## Arabidopsis thaliana SRF6, Protein STRUBBELIG-RECEPTOR FAMILY 6 [Q9C8M9]

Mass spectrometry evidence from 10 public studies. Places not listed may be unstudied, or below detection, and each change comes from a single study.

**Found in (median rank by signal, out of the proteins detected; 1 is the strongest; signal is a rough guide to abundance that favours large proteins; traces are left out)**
seedling  rank 2800 of 5500 (4 studies, 2300 to 3500)
whole plant  rank 3600 of 8500 (2 studies, 2900 to 4300)
root  rank 4700 of 7800 (2 studies, 4600 to 4900)

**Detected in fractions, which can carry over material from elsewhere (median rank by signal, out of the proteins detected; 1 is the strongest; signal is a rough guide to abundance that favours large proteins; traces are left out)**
root, plasma membrane  rank 530 of 4800 (1 study)

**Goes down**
carbon starvation vs control with carbon, in atg5 knockout, in Arabidopsis thaliana plants: 2.3× (n=4)
carbon starvation vs control with carbon, in atg7 knockout, in Arabidopsis thaliana plants: 2× (n=4)

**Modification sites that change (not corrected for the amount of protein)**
K376 ubiquitination (K-ε-GG) (Q9C8M9): dexamethasone (10 µM, 6 h, VND7 induction) vs mock, in VND7-VP16-GR line, in 10-day-old Arabidopsis thaliana seedlings: quantified only in VND7 DEX (n=4)